Proteins in mouse faeces: gut bacteria, host and diet [1-342 of 685]

Faecal pellets from mice were washed in buffer to release microbial cells, in some preparations followed by a low-speed spin to remove coarse debris, and the recovered material was lysed and digested for mass spectrometry. Peptides were matched against mouse proteins together with a protein catalogue translated from the same faeces' metagenome. A faecal sample therefore holds proteins from gut bacteria, from the host gut lining and its secretions, and from undigested food.

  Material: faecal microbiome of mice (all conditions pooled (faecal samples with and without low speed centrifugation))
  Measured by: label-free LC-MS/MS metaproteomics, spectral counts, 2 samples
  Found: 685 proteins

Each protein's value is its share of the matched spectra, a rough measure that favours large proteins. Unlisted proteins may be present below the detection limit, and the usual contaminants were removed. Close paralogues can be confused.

  Beta-conglycinin alpha' subunit (CG-1) from Glycine max [1.6%]
  Pyruvate, phosphate dikinase (E7747_11975) from Duncaniella dubosii [0.98%]
  Beta-conglycinin beta subunit 1 (CG-4) from Glycine max [0.91%]
  Enolase (eno) from Duncaniella dubosii [0.79%]
  Alpha-glucan family phosphorylase (glgP) from Duncaniella dubosii [0.77%]
  Beta-conglycinin alpha subunit 1 (CG-3) from Glycine max [0.73%]
  Elongation factor Tu (tuf) from Duncaniella dubosii [0.72%]
  Sucrase-isomaltase, intestinal (Sis) from Mus musculus [0.71%]
  Chaperonin GroEL (groL) from Duncaniella dubosii [0.68%]
  Zymogen granule membrane protein 16 (Zg16) from Mus musculus [0.65%]
  Glutamyl aminopeptidase (Enpep) from Mus musculus [0.63%]
  Glyceraldehyde-3-phosphate dehydrogenase (gapA) from Bacteroides thetaiotaomicron [0.6%]
  Phosphoenolpyruvate carboxykinase (ATP) (pckA) from Duncaniella dubosii [0.58%]
  transketolase (E7747_02185) from Duncaniella dubosii [0.56%]
  Aminopeptidase N (Anpep) from Mus musculus [0.56%]
  Pancreatic triacylglycerol lipase (Pnlip) from Mus musculus [0.54%]
  TonB-dependent receptor (E7747_14515) from Duncaniella dubosii [0.54%]
  Intelectin-1a (Itln1) from Mus musculus [0.5%]
  Glycinin G2 (GY2) from Glycine max [0.5%]
  Elongation factor G (fusA) from Duncaniella dubosii [0.5%]
  Anionic trypsin-2 (Prss2) from Mus musculus [0.49%]
  Glutamate dehydrogenase (Cphy_0826) from Lachnoclostridium phytofermentans [0.48%]
  ATP synthase subunit alpha (atpA) from Duncaniella dubosii [0.48%]
  Glycinin G4 (GY4) from Glycine max [0.47%]
  succinate dehydrogenase (E7747_01785) from Duncaniella dubosii [0.47%]
  TonB-dependent receptor (E7747_02860) from Duncaniella dubosii [0.47%]
  ABC transporter related (Cphy_3611) from Lachnoclostridium phytofermentans [0.46%]
  phosphoenolpyruvate carboxykinase (ATP) (Cphy_3853) from Lachnoclostridium phytofermentans [0.46%]
  Glutamate dehydrogenase (E7747_03490) from Duncaniella dubosii [0.45%]
  SusC/RagA family TonB-linked outer membrane protein (E7747_14505) from Duncaniella dubosii [0.44%]
  Calcium-activated chloride channel regulator 1 (Clca1) from Mus musculus [0.44%]
  Pyruvate, phosphate dikinase (ppdK) from Agathobacter rectalis [0.43%]
  DNA-directed RNA polymerase subunit beta (rpoB) from Duncaniella dubosii [0.43%]
  Annexin A4 (Anxa4) from Mus musculus [0.43%]
  Chaperone protein ClpB (clpB) from Duncaniella dubosii [0.43%]
  Large ribosomal subunit protein bL12 (rplL) from Duncaniella dubosii [0.43%]
  ATP synthase F(1) complex catalytic subunit beta, mitochondrial (Atp5f1b) from Mus musculus [0.43%]
  Phosphatidylserine decarboxylase (E7747_06960) from Duncaniella dubosii [0.41%]
  Annexin A2 (Anxa2) from Mus musculus [0.4%]
  methylmalonyl-CoA mutase (scpA) from Duncaniella dubosii [0.4%]
  Alkaline phosphatase (Alpi) from Mus musculus [0.39%]
  Chaperonin GroEL (groL) from Flintibacter hominis [0.38%]
  Galectin-4 (Lgals4) from Mus musculus [0.38%]
  Small ribosomal subunit protein bS1 (E7747_07440) from Duncaniella dubosii [0.38%]
  GGGtGRT protein (DW038_09640) from Agathobacter rectalis [0.37%]
  Malate dehydrogenase (mdh) from Duncaniella dubosii [0.37%]
  Acyl-CoA dehydrogenase (H8S11_10580) from Flintibacter hominis [0.37%]
  Lactase/phlorizin hydrolase (Lct) from Mus musculus [0.36%]
  Triosephosphate isomerase (tpiA) from Duncaniella dubosii [0.35%]
  Chaperonin GroEL (groL) from Agathobacter rectalis [0.35%]
  Calcium-activated chloride channel regulator 4A (Clca4a) from Mus musculus [0.34%]
  Enolase (eno) from Flintibacter hominis [0.34%]
  Class II fructose-1,6-bisphosphate aldolase (E7747_01030) from Duncaniella dubosii [0.34%]
  Ectonucleotide pyrophosphatase/phosphodiesterase family member 3 (Enpp3) from Mus musculus [0.34%]
  ATP-dependent translocase ABCB1 (Abcb1a) from Mus musculus [0.34%]
  Phosphoglycerate kinase (pgk) from Duncaniella dubosii [0.34%]
  Glutamate dehydrogenase (gdhA) from Flintibacter hominis [0.34%]
  Pancreatic alpha-amylase 2a5 (Amy2a5) from Mus musculus [0.33%]
  Flagellin (DXD13_15690) from Agathobacter rectalis [0.33%]
  OmpA family protein (E7747_07915) from Duncaniella dubosii [0.33%]
  Cadherin-related family member 2 (Cdhr2) from Mus musculus [0.33%]
  Uncharacterized protein (E7747_02165) from Duncaniella dubosii [0.33%]
  Neprilysin (Mme) from Mus musculus [0.32%]
  NADH peroxidase (E7747_04770) from Duncaniella dubosii [0.31%]
  Aminopeptidase NAALADL1 (Naaladl1) from Mus musculus [0.31%]
  Chymotrypsin-C (Ctrc) from Mus musculus [0.31%]
  Flagellin (FDG31_13630) from Clostridium botulinum [0.31%]
  Glycinin G1 (GY1) from Glycine max [0.31%]
  succinate dehydrogenase (frdA) from Bacteroides thetaiotaomicron [0.3%]
  Immunoglobulin heavy constant alpha (Igha) from Mus musculus [0.3%]
  Xylose isomerase (xylA) from Duncaniella dubosii [0.3%]
  Acetyl-CoA acetyltransferase (H8S11_11190) from Flintibacter hominis [0.29%]
  Pancreatic lipase-related protein 2 (Pnliprp2) from Mus musculus [0.28%]
  NADH peroxidase (H8S11_03700) from Flintibacter hominis [0.28%]
  RagB/SusD family nutrient uptake outer membrane protein (E7747_14510) from Duncaniella dubosii [0.28%]
  Pyruvate:ferredoxin oxidoreductase (nifJ) from Flintibacter hominis [0.28%]
  Sodium/potassium-transporting ATPase subunit alpha-1 (Atp1a1) from Mus musculus [0.28%]
  L-arabinose isomerase (araA) from Duncaniella dubosii [0.28%]
  DNA-directed RNA polymerase subunit beta' (rpoC) from Bacteroides thetaiotaomicron [0.27%]
  Chromosome segregation protein SMC (E7747_10525) from Duncaniella dubosii [0.27%]
  Amino acid transporter heavy chain SLC3A1 (Slc3a1) from Mus musculus [0.27%]
  Actin, cytoplasmic 2 (Actg1) from Mus musculus [0.27%]
  Non-selective voltage-gated ion channel VDAC1 (Vdac1) from Mus musculus [0.27%]
  RagB/SusD family nutrient uptake outer membrane protein (E7747_02865) from Duncaniella dubosii [0.26%]
  Glutamate dehydrogenase (E7747_00595) from Duncaniella dubosii [0.26%]
  Mucin-2 (Muc2) from Mus musculus [0.26%]
  CUB and zona pellucida-like domain-containing protein 1 (Cuzd1) from Mus musculus [0.26%]
  Phospho-sugar mutase (E7747_03655) from Duncaniella dubosii [0.26%]
  Trigger factor ribosome-binding bacterial domain-containing protein (E7747_08770) from Duncaniella dubosii [0.26%]
  Large ribosomal subunit protein bL12 (rplL) from Agathobacter rectalis [0.26%]
  Small ribosomal subunit protein uS7 (rpsG) from Duncaniella dubosii [0.26%]
  Elongation factor Tu (tuf) from Agathobacter rectalis [0.25%]
  DNA-directed RNA polymerase subunit alpha (rpoA) from Duncaniella dubosii [0.25%]
  V-type ATP synthase beta chain (atpB) from Flintibacter hominis [0.25%]
  Propionyl-CoA carboxylase beta chain (E7747_08050) from Duncaniella dubosii [0.25%]
  Small ribosomal subunit protein uS2 (rpsB) from Duncaniella dubosii [0.24%]
  Annexin A13 (Anxa13) from Mus musculus [0.24%]
  Amine oxidase [flavin-containing] A (Maoa) from Mus musculus [0.24%]
  Carbohydrate ABC transporter substrate-binding protein (FYL31_09520) from Agathobacter rectalis [0.24%]
  TonB-dependent receptor SusC (susC) from Bacteroides thetaiotaomicron [0.24%]
  Tetratricopeptide repeat (ERS852511_04496) from Bacteroides thetaiotaomicron [0.23%]
  Pyruvate:ferredoxin (Flavodoxin) oxidoreductase (nifJ) from Bacteroides thetaiotaomicron [0.23%]
  Uronate isomerase (uxaC) from Duncaniella dubosii [0.23%]
  Methylmalonyl-CoA mutase small subunit (mutA) from Duncaniella dubosii [0.22%]
  OmpA family protein (E7747_02170) from Duncaniella dubosii [0.22%]
  Small ribosomal subunit protein uS8 (rpsH) from Duncaniella dubosii [0.22%]
  Class II fructose-1,6-bisphosphate aldolase (fba) from Agathobacter rectalis [0.22%]
  Elongation factor Ts (tsf) from Duncaniella dubosii [0.22%]
  Alkaline phosphatase (Akp3) from Mus musculus [0.22%]
  Meprin A subunit beta (Mep1b) from Mus musculus [0.22%]
  Biopolymer transporter ExbD (E7747_09440) from Duncaniella dubosii [0.22%]
  Ketol-acid reductoisomerase (NADP(+)) (ilvC) from Agathobacter rectalis [0.22%]
  ATP synthase F(1) complex subunit alpha, mitochondrial (Atp5f1a) from Mus musculus [0.22%]
  Flagellar motor protein MotA (BatF92_33570) from Bacteroides thetaiotaomicron [0.21%]
  Glucose-6-phosphate isomerase (pgi) from Duncaniella dubosii [0.21%]
  3-hydroxybutyryl-CoA dehydrogenase (fadB2) from Agathobacter rectalis [0.21%]
  Glutamine synthetase type III (E7747_15115) from Duncaniella dubosii [0.21%]
  Chaperone protein DnaK (dnaK_1) from Agathobacter rectalis [0.21%]
  Unconventional myosin-Ia (Myo1a) from Mus musculus [0.21%]
  Carboxypeptidase B (Cpb1) from Mus musculus [0.2%]
  Inositol-3-phosphate synthase (E7747_06380) from Duncaniella dubosii [0.2%]
  Scavenger receptor cysteine-rich domain-containing protein DMBT1 (Dmbt1) from Mus musculus [0.2%]
  Non-selective voltage-gated ion channel VDAC2 (Vdac2) from Mus musculus [0.2%]
  SusC/RagA family TonB-linked outer membrane protein (E7747_06555) from Duncaniella dubosii [0.2%]
  Creatine kinase U-type, mitochondrial (Ckmt1) from Mus musculus [0.2%]
  DNA-directed RNA polymerase subunit beta' (rpoC) from Agathobacter rectalis [0.2%]
  Phosphoserine aminotransferase (serC) from Duncaniella dubosii [0.19%]
  DNA-directed RNA polymerase subunit alpha (rpoA) from Agathobacter rectalis [0.19%]
  RagB/SusD family nutrient uptake outer membrane protein (E7747_15060) from Duncaniella dubosii [0.19%]
  Galectin-6 (Lgals6) from Mus musculus [0.19%]
  Elongation factor G (fusA_2) from Agathobacter rectalis [0.19%]
  Malate dehydrogenase (E7747_00860) from Duncaniella dubosii [0.19%]
  Dihydrofolate reductase (E7747_02095) from Duncaniella dubosii [0.19%]
  Chaperonin GroEL (groEL) from Lachnoclostridium phytofermentans [0.19%]
  Chymotrypsinogen B (Ctrb1) from Mus musculus [0.19%]
  Sugar kinase (E7747_12630) from Duncaniella dubosii [0.19%]
  NADH peroxidase (EXM42_14535) from Clostridium botulinum [0.19%]
  Uncharacterized protein (Cphy_3260) from Lachnoclostridium phytofermentans [0.19%]
  ATP synthase subunit beta (atpD) from Lachnoclostridium phytofermentans [0.19%]
  6-carboxy-5,6,7,8-tetrahydropterin synthase (E7747_01995) from Duncaniella dubosii [0.19%]
  M13 family peptidase (E7747_05995) from Duncaniella dubosii [0.18%]
  Glycerol-3-phosphate dehydrogenase, mitochondrial (Gpd2) from Mus musculus [0.18%]
  Carbamoyl-phosphate synthase (Glutamine-hydrolyzing) large subunit (carB) from Duncaniella dubosii [0.18%]
  MAb 110 light chain (LC) from Mus musculus [0.18%]
  trypsin (Prss3b) from Mus musculus [0.18%]
  RagB/SusD family nutrient uptake outer membrane protein (E7747_14500) from Duncaniella dubosii [0.18%]
  Leukocyte elastase inhibitor A (Serpinb1a) from Mus musculus [0.18%]
  Triosephosphate isomerase (tpiA) from Flintibacter hominis [0.18%]
  Xaa-Pro aminopeptidase 2 (Xpnpep2) from Mus musculus [0.18%]
  Nitrogen-fixing protein NifU (BatF92_14440) from Bacteroides thetaiotaomicron [0.18%]
  Response regulator transcription factor (E7747_10260) from Duncaniella dubosii [0.18%]
  Protein LEG1 homolog (Leg1) from Mus musculus [0.18%]
  Small ribosomal subunit protein uS7 (rpsG) from Lachnoclostridium phytofermentans [0.18%]
  Small ribosomal subunit protein uS3 (rpsC) from Duncaniella dubosii [0.18%]
  Small ribosomal subunit protein uS5 (rpsE) from Duncaniella dubosii [0.18%]
  Pyruvate, phosphate dikinase (H8S11_01035) from Flintibacter hominis [0.18%]
  Aldehyde dehydrogenase, mitochondrial (Aldh2) from Mus musculus [0.17%]
  Pyruvate:ferredoxin oxidoreductase (nifJ) from Agathobacter rectalis [0.17%]
  Cytochrome b-c1 complex subunit 2, mitochondrial (Uqcrc2) from Mus musculus [0.17%]
  Glyceraldehyde-3-phosphate dehydrogenase (gap) from Agathobacter rectalis [0.17%]
  Small ribosomal subunit protein uS4 (rpsD) from Duncaniella dubosii [0.17%]
  RagB/SusD family nutrient uptake outer membrane protein (E7747_07925) from Duncaniella dubosii [0.17%]
  Dipeptidase 1 (Dpep1) from Mus musculus [0.17%]
  Small ribosomal subunit protein bS16 (rpsP) from Duncaniella dubosii [0.17%]
  Polyribonucleotide nucleotidyltransferase (pnp) from Bacteroides thetaiotaomicron [0.17%]
  Large ribosomal subunit protein bL12 (rplL) from Flintibacter hominis [0.17%]
  Acyl-CoA dehydrogenase (DW001_08475) from Agathobacter rectalis [0.16%]
  Phosphoenolpyruvate carboxykinase (ATP) (pckA) from Agathobacter rectalis [0.16%]
  Beta-xylanase (E7747_14485) from Duncaniella dubosii [0.16%]
  Microcompartments protein (Cphy_1430) from Lachnoclostridium phytofermentans [0.16%]
  Ketol-acid reductoisomerase (NADP(+)) (ilvC) from Clostridium botulinum [0.16%]
  Electron transfer flavoprotein subunit alpha/FixB family protein (H8S11_10590) from Flintibacter hominis [0.16%]
  Glycoside hydrolase family 43 protein (E7747_14520) from Duncaniella dubosii [0.16%]
  Pseudouridine synthase (E7747_10540) from Duncaniella dubosii [0.16%]
  Purine nucleoside phosphorylase (E7747_08285) from Duncaniella dubosii [0.16%]
  Hydroxylamine reductase (priS) from Duncaniella dubosii [0.16%]
  DNA-directed RNA polymerase subunit beta (rpoB) from Agathobacter rectalis [0.16%]
  L-rhamnose isomerase (rhaA) from Duncaniella dubosii [0.15%]
  RagB/SusD family nutrient uptake outer membrane protein (E7747_09730) from Duncaniella dubosii [0.15%]
  Aspartyl aminopeptidase (Dnpep) from Mus musculus [0.15%]
  Bile salt-activated lipase (Cel) from Mus musculus [0.15%]
  Uncharacterized protein (LOC100777767) from Glycine max [0.15%]
  Large ribosomal subunit protein uL11 (rplK) from Bacteroides thetaiotaomicron [0.15%]
  Small ribosomal subunit protein bS1 (rpsA) from Bacteroides thetaiotaomicron [0.15%]
  Elongation factor Tu (tuf) from Lachnoclostridium phytofermentans [0.15%]
  Plastin-1 (Pls1) from Mus musculus [0.15%]
  V-type ATP synthase alpha chain (atpA) from Flintibacter hominis [0.15%]
  Annexin A11 (Anxa11) from Mus musculus [0.15%]
  Probable transaldolase (fsa) from Agathobacter rectalis [0.15%]
  L-fucose isomerase (fucI) from Lachnoclostridium phytofermentans [0.15%]
  Glycine--tRNA ligase (glyQS) from Duncaniella dubosii [0.15%]
  NADH peroxidase (rbr3A) from Bacteroides thetaiotaomicron [0.15%]
  Electron transfer flavoprotein small subunit (etfB) from Agathobacter rectalis [0.15%]
  Serine--tRNA ligase (serS) from Duncaniella dubosii [0.15%]
  Large ribosomal subunit protein uL2 (rplB) from Duncaniella dubosii [0.15%]
  Small ribosomal subunit protein uS2 (rpsB) from Flintibacter hominis [0.15%]
  Superoxide dismutase (E7747_15285) from Duncaniella dubosii [0.14%]
  DUF5115 domain-containing protein (K0H07_21235) from Bacteroides thetaiotaomicron [0.14%]
  Glycoside hydrolase family 97 protein (DW011_03920) from Bacteroides thetaiotaomicron [0.14%]
  Rubrerythrin family protein (E7747_00225) from Duncaniella dubosii [0.14%]
  Flagellin (Cphy_0315) from Lachnoclostridium phytofermentans [0.14%]
  Large ribosomal subunit protein bL25 (rplY) from Duncaniella dubosii [0.14%]
  Histone H4 (H4c1) from Mus musculus [0.14%]
  Band 7 protein (Cphy_2939) from Lachnoclostridium phytofermentans [0.14%]
  Electron transfer flavoprotein beta subunit/FixA family protein (E7747_13625) from Duncaniella dubosii [0.14%]
  Cadherin-17 (Cdh17) from Mus musculus [0.14%]
  DUF4301 family protein (E7747_13990) from Duncaniella dubosii [0.14%]
  Sodium ion-translocating decarboxylase, beta subunit (Cphy_2434) from Lachnoclostridium phytofermentans [0.14%]
  Alanine--tRNA ligase (alaS) from Duncaniella dubosii [0.14%]
  Tetratricopeptide repeat protein (E7747_06750) from Duncaniella dubosii [0.14%]
  S-adenosylmethionine synthase (metK_1) from Agathobacter rectalis [0.14%]
  Keratin, type II cytoskeletal 8 (Krt8) from Mus musculus [0.14%]
  Large ribosomal subunit protein uL24 (rplX) from Duncaniella dubosii [0.13%]
  Serine hydroxymethyltransferase (glyA) from Duncaniella dubosii [0.13%]
  Large ribosomal subunit protein uL1 (rplA) from Duncaniella dubosii [0.13%]
  ATP synthase subunit alpha (atpA) from Agathobacter rectalis [0.13%]
  Na(+)-translocating NADH-quinone reductase subunit F (nqrF) from Bacteroides thetaiotaomicron [0.13%]
  Glutamine synthetase type III (DW172_10375) from Agathobacter rectalis [0.12%]
  Serine protease inhibitor A3K (Serpina3k) from Mus musculus [0.12%]
  DUF1735 domain-containing protein (E7747_14495) from Duncaniella dubosii [0.12%]
  Formate--tetrahydrofolate ligase (fhs) from Flintibacter hominis [0.12%]
  4-alpha-glucanotransferase (E7747_01745) from Duncaniella dubosii [0.12%]
  Polyribonucleotide nucleotidyltransferase (pnp) from Lachnoclostridium phytofermentans [0.12%]
  DUF3467 domain-containing protein (E7747_05160) from Duncaniella dubosii [0.12%]
  Deoxyribose-phosphate aldolase (deoC) from Duncaniella dubosii [0.12%]
  ADP/ATP translocase 2 (Slc25a5) from Mus musculus [0.12%]
  Enoyl-[acyl-carrier-protein] reductase (E7747_00905) from Duncaniella dubosii [0.12%]
  Chloride anion exchanger (Slc26a3) from Mus musculus [0.12%]
  RagB/SusD family nutrient uptake outer membrane protein (E7747_06425) from Duncaniella dubosii [0.12%]
  Lysine--tRNA ligase (lysS) from Duncaniella dubosii [0.12%]
  Non-selective voltage-gated ion channel VDAC3 (Vdac3) from Mus musculus [0.12%]
  ATP synthase subunit beta (atpD) from Duncaniella dubosii [0.12%]
  ATPase (E7747_02905) from Duncaniella dubosii [0.12%]
  Ribonuclease Y (rny) from Duncaniella dubosii [0.12%]
  Annexin A7 (Anxa7) from Mus musculus [0.12%]
  Chaperonin GroEL (groL) from Bacteroides thetaiotaomicron [0.12%]
  NPC1-like intracellular cholesterol transporter 1 (Npc1l1) from Mus musculus [0.12%]
  GGGtGRT protein (BatF92_14430) from Bacteroides thetaiotaomicron [0.12%]
  Triosephosphate isomerase (tpiA) from Bacteroides thetaiotaomicron [0.12%]
  Binding-protein-dependent transport systems inner membrane component (Cphy_3208) from Lachnoclostridium phytofermentans [0.12%]
  Cell adhesion molecule CEACAM1 (Ceacam1) from Mus musculus [0.12%]
  Chromosome segregation protein SMC (BatF92_35470) from Bacteroides thetaiotaomicron [0.12%]
  Threonine--tRNA ligase (thrS) from Bacteroides thetaiotaomicron [0.12%]
  Chaperonin GroEL (groL) from Clostridium botulinum [0.12%]
  Solute carrier family 15 member 1 (Slc15a1) from Mus musculus [0.12%]
  ATP-dependent 6-phosphofructokinase (pfkA) from Agathobacter rectalis [0.12%]
  SusC/RagA family TonB-linked outer membrane protein (E7747_06435) from Duncaniella dubosii [0.12%]
  Elongation factor Tu (tuf) from Bacteroides thetaiotaomicron [0.12%]
  Protein translocase subunit SecA (secA) from Duncaniella dubosii [0.12%]
  Glutaconyl-CoA decarboxylase subunit alpha (H8S11_05430) from Flintibacter hominis [0.12%]
  Integration host factor subunit beta (E7747_08090) from Duncaniella dubosii [0.12%]
  Cupin type-1 domain-containing protein (GLYMA_13G123500) from Glycine max [0.12%]
  Formate acetyltransferase (Cphy_2823) from Lachnoclostridium phytofermentans [0.12%]
  Pentraxin family member (Mptx2) from Mus musculus [0.12%]
  Dipeptidyl-peptidase 5 (E7747_08730) from Duncaniella dubosii [0.11%]
  Glycosyltransferase family 1 protein (E7747_03360) from Duncaniella dubosii [0.11%]
  Sugar-binding protein (DW038_12755) from Agathobacter rectalis [0.11%]
  ATP-dependent 6-phosphofructokinase (pfkA) from Duncaniella dubosii [0.11%]
  Glutamate dehydrogenase (BatF92_32890) from Bacteroides thetaiotaomicron [0.11%]
  TolC family protein (E7747_04395) from Duncaniella dubosii [0.11%]
  Alpha-1-antitrypsin 1-1 (Serpina1a) from Mus musculus [0.11%]
  L-arabinose isomerase (araA) from Agathobacter rectalis [0.11%]
  Acyl-CoA dehydrogenase (E7747_13635) from Duncaniella dubosii [0.11%]
  DUF4494 domain-containing protein (E7747_02780) from Duncaniella dubosii [0.11%]
  Molecular chaperone HtpG (DW948_12685) from Agathobacter rectalis [0.11%]
  Alkyl hydroperoxide reductase C (ahpC) from Duncaniella dubosii [0.11%]
  Translation initiation factor IF-2 (infB) from Duncaniella dubosii [0.11%]
  Large ribosomal subunit protein uL11 (rplK) from Flintibacter hominis [0.11%]
  Electron transfer flavoprotein subunit alpha/FixB family protein (E7747_13630) from Duncaniella dubosii [0.11%]
  GTPase Era (era) from Duncaniella dubosii [0.11%]
  Electron transfer flavoprotein small subunit (H8S11_10585) from Flintibacter hominis [0.11%]
  Succinate dehydrogenase (frdB) from Bacteroides thetaiotaomicron [0.11%]
  TonB-dependent receptor (E7747_15055) from Duncaniella dubosii [0.11%]
  Glucose-1-phosphate adenylyltransferase (glgC_2) from Agathobacter rectalis [0.11%]
  Large ribosomal subunit protein bL31B (rpmE2) from Duncaniella dubosii [0.11%]
  Small ribosomal subunit protein uS10 (rpsJ) from Duncaniella dubosii [0.11%]
  Chymopasin (Ctrl) from Mus musculus [0.11%]
  Sodium/potassium-transporting ATPase subunit beta-1 (Atp1b1) from Mus musculus [0.11%]
  Phospholipase B-like 1 (Plbd1) from Mus musculus [0.11%]
  Cadherin-related family member 5 (Cdhr5) from Mus musculus [0.11%]
  3-hydroxybutyryl-CoA dehydrogenase (H8S11_10575) from Flintibacter hominis [0.11%]
  Large ribosomal subunit protein bL21 (rplU) from Duncaniella dubosii [0.11%]
  Cytochrome b-c1 complex subunit 1, mitochondrial (Uqcrc1) from Mus musculus [0.11%]
  Uncharacterized protein (E7747_03475) from Duncaniella dubosii [0.11%]
  Small ribosomal subunit protein uS19 (rpsS) from Duncaniella dubosii [0.11%]
  Ferritin (ftnA) from Bacteroides thetaiotaomicron [0.098%]
  Chymotrypsin-like elastase family member 2A (Cela2a) from Mus musculus [0.098%]
  Alpha-amylase (E7747_13255) from Duncaniella dubosii [0.098%]
  Annexin A5 (Anxa5) from Mus musculus [0.098%]
  SusF/SusE family outer membrane protein (KHY35_11930) from Bacteroides thetaiotaomicron [0.098%]
  Sodium ion-translocating decarboxylase subunit beta (G4319_07420) from Agathobacter rectalis [0.096%]
  Large ribosomal subunit protein uL10 (E7747_06635) from Duncaniella dubosii [0.096%]
  Large ribosomal subunit protein uL2 (rplB) from Agathobacter rectalis [0.096%]
  Malonyl CoA-acyl carrier protein transacylase (fabD) from Duncaniella dubosii [0.096%]
  Carboxypeptidase A1 (Cpa1) from Mus musculus [0.096%]
  Phosphoglycerate kinase (pgk) from Lachnoclostridium phytofermentans [0.096%]
  L-ribulose-5-phosphate 4-epimerase (E7747_09545) from Duncaniella dubosii [0.096%]
  GDP-mannose 4,6-dehydratase (gmd) from Duncaniella dubosii [0.096%]
  Uncharacterized protein (E7747_06420) from Duncaniella dubosii [0.096%]
  2S seed storage albumin protein (P19594) from Glycine max [0.095%]
  Large ribosomal subunit protein uL5 (rplE) from Agathobacter rectalis [0.095%]
  Large ribosomal subunit protein uL15 (rplO) from Duncaniella dubosii [0.095%]
  Small ribosomal subunit protein uS12 (rpsL) from Agathobacter rectalis [0.095%]
  Trypsin-4 (Try4) from Mus musculus [0.095%]
  Solute carrier family 25 member 3 (Slc25a3) from Mus musculus [0.095%]
  Villin-1 (Vil1) from Mus musculus [0.095%]
  Large ribosomal subunit protein uL1 (rplA) from Flintibacter hominis [0.095%]
  Fructose-bisphosphate aldolase (fba) from Flintibacter hominis [0.095%]
  Sugar ABC transporter ATP-binding protein (FYL31_07295) from Agathobacter rectalis [0.095%]
  Large ribosomal subunit protein uL16 (rplP) from Duncaniella dubosii [0.095%]
  OmpH family outer membrane protein (E7747_01805) from Duncaniella dubosii [0.095%]
  Phenylalanine--tRNA ligase beta subunit (pheT) from Duncaniella dubosii [0.095%]
  2,3-bisphosphoglycerate-independent phosphoglycerate mutase (gpmI) from Duncaniella dubosii [0.095%]
  Small ribosomal subunit protein uS10 (rpsJ) from Bacteroides thetaiotaomicron [0.095%]
  Iron-sulfur cluster assembly scaffold protein (DW703_17005) from Agathobacter rectalis [0.095%]
  argininosuccinate synthase (argG) from Duncaniella dubosii [0.095%]
  Proline--tRNA ligase (proS) from Duncaniella dubosii [0.095%]
  OmpH family outer membrane protein (E7747_08215) from Duncaniella dubosii [0.095%]
  Succinate dehydrogenase [ubiquinone] iron-sulfur subunit, mitochondrial (Sdhb) from Mus musculus [0.095%]
  Large ribosomal subunit protein uL18 (rplR) from Duncaniella dubosii [0.094%]
  Trypsin inhibitor A (KTI3) from Glycine max [0.094%]
  glutaminase (E7747_11335) from Duncaniella dubosii [0.094%]
  Peptidyl-prolyl cis-trans isomerase (E7747_04500) from Duncaniella dubosii [0.094%]
  Ezrin (Ezr) from Mus musculus [0.094%]
  Kallikrein-1 (Klk1) from Mus musculus [0.094%]
  Cytosol non-specific dipeptidase (E7747_01815) from Duncaniella dubosii [0.094%]
  Large ribosomal subunit protein uL3 (rplC) from Duncaniella dubosii [0.094%]
  transketolase (BatF92_15960) from Bacteroides thetaiotaomicron [0.084%]
  Protein FixA (etfB) from Bacteroides thetaiotaomicron [0.084%]
  Glutamate decarboxylase (DW780_22950) from Bacteroides thetaiotaomicron [0.084%]
  Alpha-glucan phosphorylase (malP) from Bacteroides thetaiotaomicron [0.084%]
  Uncharacterized protein (E7747_03980) from Duncaniella dubosii [0.083%]
  Small ribosomal subunit protein uS15 (rpsO) from Duncaniella dubosii [0.083%]
  TonB-dependent receptor (E7747_03970) from Duncaniella dubosii [0.083%]
  Phospholipase B1, membrane-associated (Plb1) from Mus musculus [0.083%]
  Chaperone protein DnaK (dnaK) from Porphyromonas gingivalis [0.083%]
  4-alpha-glucanotransferase (E7747_03355) from Duncaniella dubosii [0.083%]
  Chaperonin GroEL (groL) from Porphyromonas gingivalis [0.083%]
  Carboxylase (E7747_13700) from Duncaniella dubosii [0.083%]
  DUF5017 domain-containing protein (E7747_14230) from Duncaniella dubosii [0.083%]
  Meso-diaminopimelate D-dehydrogenase (KHY35_18925) from Bacteroides thetaiotaomicron [0.083%]
  Glucose-6-phosphate isomerase (pgi) from Agathobacter rectalis [0.083%]

Values are each protein's share of all spectra in the sample, not absolute amounts. Soybean storage proteins (beta-conglycinin subunits and glycinins) rank near the top; they come from soy in the chow, not from the mouse or its microbes. Host proteins are mainly intestinal brush-border hydrolases (lactase, aminopeptidase N, glutamyl aminopeptidase, alkaline phosphatase), pancreatic enzymes such as lipase and trypsin, and goblet-cell products such as Zg16, intelectin and Clca1. The bacterial proteins are dominated by central carbon metabolism (enolase, glyceraldehyde-3-phosphate dehydrogenase, pyruvate phosphate dikinase, PEP carboxykinase), translation factors, chaperones and the SusC/TonB-dependent outer membrane transporters typical of Bacteroidetes.